PF3D7_1208900, Protein phosphatase PPM11, putative in Plasmodium falciparum

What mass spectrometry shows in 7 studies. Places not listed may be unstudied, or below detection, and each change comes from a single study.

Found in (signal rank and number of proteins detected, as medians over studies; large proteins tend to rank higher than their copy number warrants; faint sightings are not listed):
- gametocytes	rank 660 of 4300 (1 study)
- cultured cells	rank 780 of 3800 (2 studies, 480 to 1100)
- asexual blood stage (Plasmodium falciparum with Homo sapiens)	rank 1200 of 5900 (1 study)
- stage V gametocytes	rank 1100 of 2300 (1 study)
- cultured cells (Plasmodium falciparum with Homo sapiens)	rank 1300 of 2500 (1 study)

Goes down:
- DPL deletion vs wild type, day 12 [Plasmodium falciparum IGP2 gametocytes in cultured human red blood cells]: 1.5-fold (n=4)

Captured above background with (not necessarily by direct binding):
- BDP1-GFP pull-down vs control beads [GFP-trap pull-downs from nuclear extract of mixed-stage asexual Plasmodium falciparum 3D7 parasites]: 2.5-fold (n=4)
- PF3D7_0306100-GFP pull-down vs control beads [GFP-trap pull-downs from nuclear extract of mixed-stage asexual Plasmodium falciparum 3D7 parasites]: 3-fold (n=4)
- PF3D7_1451200-GFP pull-down vs control beads [GFP-trap pull-downs from nuclear extract of mixed-stage asexual Plasmodium falciparum 3D7 parasites]: 2.8-fold (n=4)
- PfSAMS-GFP-BirA pull-down vs wild-type NF54 control pull-down [streptavidin pull-downs from schizont-stage Plasmodium falciparum NF54 parasites cultured in human erythrocytes]: 4.7-fold (n=3)